## Streptomyces coelicolor SCO2093 carbonic anhydrase

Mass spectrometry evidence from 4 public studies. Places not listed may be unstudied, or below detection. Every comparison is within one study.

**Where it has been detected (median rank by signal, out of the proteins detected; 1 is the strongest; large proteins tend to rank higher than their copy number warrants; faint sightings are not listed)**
• cultured cells; no. 590 of 1800 (4 studies, 440 to 1100)

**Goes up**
• mycelium of Streptomyces coelicolor M1152 from batch fermentations vs mycelium of Streptomyces coelicolor M145 from batch fermentations; M1152 vs M145 at 33 h after inoculation: 2.8x (n=3)

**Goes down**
• mycelium of Streptomyces coelicolor M1152 from batch fermentations; 65 h vs 33 h after inoculation (after vs before phosphate depletion): 2.5x (n=3)